# Homo sapiens ATRAID (All-trans retinoic acid-induced differentiation factor)

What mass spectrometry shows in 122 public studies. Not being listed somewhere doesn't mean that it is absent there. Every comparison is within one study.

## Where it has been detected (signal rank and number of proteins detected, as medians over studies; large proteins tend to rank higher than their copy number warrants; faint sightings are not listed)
* IMR-90 cells; #1200 of 7500 (1 study)
* epithelial cells; #1100 of 2900 (1 study)
* EBC-1 cells; #1800 of 7100 (1 study)
* skin fibroblasts; #1900 of 7300 (2 studies, 1700 to 2100)
* melanoma cells; #2000 of 7400 (1 study)
* trophectoderm-like cells; #2400 of 8600 (1 study)
* NCI-H2030 cells; #2100 of 6200 (1 study)
* induced pluripotent stem cells; #2400 of 7800 (4 studies, 2000 to 3000)
* thoracic aorta; #2600 of 6800 (1 study)
* iPS cells; #2700 of 6700 (2 studies, 2100 to 3300)
* skeletal muscle; #2400 of 5100 (1 study)
* iPSC-derived astrocytes; #3100 of 6900 (2 studies, 2700 to 3400)
* iPSC-derived dopaminergic neurons; #3500 of 8800 (1 study)
* iPSC-derived cardiomyocytes; #3600 of 8600 (2 studies, 2100 to 5000)
* SaOS-2 cells; #2900 of 5400 (2 studies, 2600 to 3100)
* HEK293T cells; #3500 of 7400 (5 studies, 2600 to 4700)
* SK-MEL-2 cells; #3300 of 6600 (1 study)
* OKF6/TERT1 cells; #2600 of 4100 (1 study)
* K562 cells; #3500 of 7100 (4 studies, 2200 to 5400)
* N/TERT-1 keratinocytes; #3400 of 6900 (1 study)
* fibroblasts; #3600 of 7600 (1 study)
* HCT116 cells; #3800 of 8300 (3 studies, 2400 to 7200)
* HEK293 cells; #3600 of 7400 (8 studies, middle half 3300 to 4000)
* neural progenitor cells; #3700 of 7500 (2 studies, 3400 to 4100)
* dermal fibroblasts; #3600 of 6700 (2 studies, 3400 to 3800)
* H460 cells; #3600 of 6500 (1 study)
* A549 cells; #4300 of 9300 (3 studies, 3400 to 4900)
* proximal tubular epithelial cells; #3500 of 6400 (1 study)
* A431 cells; #4000 of 8000 (2 studies, 3800 to 4200)
* A549 cells (Homo sapiens with Influenza A virus); #4200 of 8800 (2 studies, 3300 to 5200)
* Huh7 cells (Homo sapiens with Severe acute respiratory syndrome coronavirus 2); #4000 of 7600 (1 study)
* Calu-3 cells; #3900 of 7400 (2 studies)
* Huh7 cells; #4500 of 9800 (3 studies, 3800 to 6500)
* bone marrow plasma cells; #3600 of 5900 (1 study)
* SW480 cells; #4100 of 7900 (3 studies, 3900 to 5500)
* PC-3 cells; #4000 of 7200 (2 studies, 3400 to 4500)
* valve interstitial cells; #4100 of 7600 (1 study)
* WM239A cells; #4000 of 7200 (1 study)
* ovarian tumor; #4500 of 8900 (1 study)
* Caco-2 cells (Homo sapiens with Severe acute respiratory syndrome coronavirus 2); #4100 of 7400 (1 study)
* Jurkat cells; #4300 of 7900 (2 studies, 3500 to 5100)
* differentiated neural progenitor cells; #3700 of 5900 (1 study)
* kidney endothelial cells; #4400 of 8500 (1 study)
* blood outgrowth endothelial cells; #4400 of 8300 (1 study)
* DLD-1 cells; #4700 of 9300 (2 studies, 4300 to 5000)
* MRC-5 cells (Homo sapiens with Simian adenovirus Y25 with Severe acute respiratory syndrome coronavirus 2); #3800 of 5900 (1 study)
* Caco-2 cells; #4200 of 7400 (1 study)
* 293T cells (Homo sapiens with Severe acute respiratory syndrome coronavirus 2); #4300 of 7600 (1 study)
* liver endothelial cells; #4600 of 8400 (1 study)
* aortic endothelial cells; #4600 of 8600 (1 study)
* SK-MEL-147 cells; #4500 of 8000 (1 study)
* HAP1 cells; #4500 of 7800 (4 studies, 3000 to 6500)
* 293T cells; #4500 of 7600 (1 study)
* iPSC-derived astrocytes (Homo sapiens with JC polyomavirus); #4500 of 7600 (1 study)
* MRC-5 cells; #4000 of 5900 (1 study)
* RKO cells; #4400 of 7300 (1 study)
* mesenchymal stem cells; #4300 of 6800 (1 study)
* double-positive cells; #4000 of 5800 (1 study)
* brain endothelial cells; #4800 of 8500 (1 study)
* cardiac endothelial cells; #4800 of 8400 (1 study)
* LPS141 cells; #4800 of 8200 (1 study)
* SH-SY5Y cells; #5000 of 9000 (2 studies, 3700 to 6300)
* prostate cancer cells; #4800 of 8400 (2 studies, 3800 to 5900)
* neurons; #4000 of 5800 (1 study)
* HepG2 cells; #4900 of 8500 (3 studies, 3400 to 5100)
* THP-1 cells; #4500 of 7100 (1 study)
* A673 cells; #4300 of 6300 (1 study)
* 1321N1 cells; #5600 of 11000 (1 study)
* mesangial cells; #4500 of 6800 (1 study)
* SW620 cells; #4800 of 7900 (1 study)
* BT-20 cells; #4900 of 8100 (1 study)
* fibroblasts (Homo sapiens with Human betaherpesvirus 5); #4500 of 6900 (1 study)
* T-ALL cells; #4700 of 7500 (1 study)
* KM12C cells; #4500 of 6800 (1 study)
* MCF-7 cells; #4700 of 7600 (4 studies, 3200 to 5400)
* NCI-H1975 cells; #4900 of 7900 (1 study)
* lung endothelial cells; #5100 of 8500 (1 study)
* Merkel cell carcinoma xenograft tumor (Homo sapiens with Mus musculus); #5800 of 11000 (1 study)
* PANC-1 cells; #5000 of 7800 (1 study)
* MCF10A cells; #5100 of 8300 (2 studies, 4600 to 5600)
* kidney tubular epithelial cells; #5400 of 9200 (1 study)
* BLM cells; #5000 of 7700 (1 study)
* Calu-3 cells (Homo sapiens with Severe acute respiratory syndrome coronavirus 2); #4900 of 7500 (2 studies)
* HEK293 Flp-In cells; #5300 of 8400 (1 study)
* U937 cells; #5000 of 7300 (1 study)
* T-REx-293 cells; #5800 of 8900 (1 study)
* HUVEC; #5800 of 8900 (2 studies, 5400 to 6300)
* SK-MEL-28 cells; #6500 of 11000 (1 study)
* medulloblastoma; #5700 of 8200 (1 study)
* medulloblastoma tumor; #5800 of 8300 (1 study)

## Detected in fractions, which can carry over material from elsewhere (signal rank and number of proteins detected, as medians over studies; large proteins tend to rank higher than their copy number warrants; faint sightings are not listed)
* IMR-90 cells, soluble fraction; #350 of 7100 (1 study)
* A549 cells, late endosomes (Homo sapiens with Influenza A virus); #750 of 7200 (1 study)
* HEK293T cells, lysosomes; #500 of 2700 (1 study)
* ARPE-19 cells, late endosomes; #600 of 2400 (1 study)
* engineered vascular tissue, soluble extract; #2100 of 8100 (1 study)

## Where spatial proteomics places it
* lysosome; SGBS adipocytes

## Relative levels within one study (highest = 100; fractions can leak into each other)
* HCC1569 cells 100, BT-549 cells 56, MCF7 cells 49, HCC1937 cells 44, down to HCC1187 cells 37
* HCC1599 cells 100, BT-549 cells 41, HCC1937 cells 36, MDA-MB-231 cells 34, down to MDA-MB-453 cells 29
* SK-MEL-3 cells 100, G-361 cells 45, SH-4 cells 32, RPMI-7951 cells 27, down to A375 cells 21
* NCI-H2030 cells 100, MCF7 cells 62, A431 cells 55, SK-MEL-2 cells 51, down to K562 cells 11
* astrocytes 100, GIN8 cells 93
* GIN31 cells membranes 100, GIN8 cells membranes 57

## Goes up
* human 22Rv1 prostate cancer cells vs human RWPE-1 benign prostate epithelial cells; 22Rv1 prostate cancer cells vs benign RWPE-1 cells, both in MEM: 1.7x (n=3)
* primary human brain astrocytes cultured from healthy cortical tissue; HIV-1 and SARS-CoV-2 co-infection vs mock: 1.6x (n=3)
* primary B cells isolated from human peripheral blood and cultured; EBV infection (4 days) vs uninfected: 1.5x (n=3)
* primary B cells isolated from human peripheral blood and cultured; EBV infection (7 days) vs uninfected: 1.8x (n=3)
* primary B cells isolated from human peripheral blood and cultured; EBV infection (14 days) vs uninfected: 2.1x (n=3)
* primary B cells isolated from human peripheral blood and cultured; EBV infection (28 days) vs uninfected: 2.5x (n=3)
* cultured human cells; STM METTL3 inhibitor vs DMSO: 1.4x (n=4)
* human Flp-In T-REx HEK293 cells inducibly expressing V5-FLAG-tagged GCase or empty vector; L444P GCase overexpression vs empty vector: 1.3x (n=2)
* human HEK293T cells; chronic heat stress 39 °C for 4 days vs 37 °C, wild type: 1.6x (n=3)
* human HT-1080 fibrosarcoma cells; RSL3 vs vehicle (DMSO): 1.6x (n=3)
* human hiPSC-derived Ngn2-induced neurons vs human hiPSCs; Ngn2-induced neurons (18 days) vs hiPSCs: 3.5x (n=2)
* human LNCaP prostate cancer cells vs human RWPE-1 benign prostate epithelial cells; LNCaP prostate cancer cells vs benign RWPE-1 cells, both in MEM: 2.5x (n=3)
* human MDA-MB-231 breast cancer cells; WEHI-092 (6 h) vs DMSO: 1.7x (n=5)
* human MDA-MB-231 triple-negative breast cancer cells; radioresistant vs parental (radiosensitive): 1.6x (n=3)
* hSYN1::dTomato-positive cells FACS-sorted from telencephalic organoids grown from human H9 dual reporter stem cells; day 120 vs day 40 in hSYN1::dTomato+ neurons: 1.3x (n=3)
* human PANC-1 pancreatic cancer cells; PRLX-93936 (500 nM, 10 h) vs DMSO: 1.7x (n=3)
* in vitro differentiated human SGBS adipocytes; 10 µM TBBPA vs DMSO (8 days): 1.6x (n=4)
* human SH-SY5Y neuroblastoma cells; differentiation for 10 days vs undifferentiated, wild type: 1.6x (n=3)
* human U-2 OS osteosarcoma cells; IFN-γ (24 h) vs untreated control at 24 h: quantified only in IFN-γ 24 h (n=3)

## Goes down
* human A431 epidermoid carcinoma cells; gefitinib (48 h) vs untreated, both with control siRNA: 1.3x (n=3)
* human Calu-3 cells; SARS-CoV-2 infection (24 h) vs mock: 2x (n=3)
* cultured human cells (FamC set); Torin plus CK2 inhibitor vs Torin alone: 1.4x (n=4)
* human HCT116 cells with auxin-inducible degron-tagged UPF1; auxin-induced UPF1 depletion (18 h) vs DMSO: 2.8x (n=5)
* human HEK293 cells; BI03058451 (1 µM, 24 h) vs DMSO: 1.5x (n=3)
* human HEK293 cells; cycloheximide (100 µg/ml, 24 h) vs DMSO: 1.6x (n=3)
* human HEK293 cells; CC-885 (1 µM, 24 h) vs DMSO: 1.5x (n=3)
* lysosomes purified from human HEK293T cells; LYSET knockout vs wild type: 2.2x (n=3)
* human induced pluripotent stem cells differentiated into keratinocytes in culture; passage 0 vs day 17 of differentiation: 1.6x (n=5)
* human MCF7 breast cancer cells; tamoxifen-resistant (TAMR) cells with 4-hydroxytamoxifen vs parental cells in normal medium: 1.5x (n=3)
* human pluripotent stem cells differentiating into cerebral organoids; 4 days vs 0 min of differentiation: 1.5x (n=4)
* human pluripotent stem cells differentiating into cerebral organoids; 8 days vs 0 min of differentiation: 1.7x (n=4)
* human SW620 colorectal adenocarcinoma cells vs human SW480 colorectal adenocarcinoma cells; SW620 vs SW480 cells: 1.6x (n=3)

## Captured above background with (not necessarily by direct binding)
* anti-FLAG pull-downs from human Huh7 cells expressing FLAG-tagged dengue virus envelope protein; wild-type envelope pull-down vs control pull-down: quantified only in Huh7 WT E (n=3)
* anti-FLAG pull-downs from human Huh7 cells expressing FLAG-tagged dengue virus envelope protein; E273T envelope pull-down vs control pull-down: quantified only in Huh7 E273T (n=3)

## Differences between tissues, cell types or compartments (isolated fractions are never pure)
* Homo sapiens A549 cells; late vs early endosomes, infected without amphotericin B: 5.3x higher (n=3)
* extracellular vesicles from human MDA-MB-231 breast cancer cells; MoVes vs small EVs: 2x higher (n=3)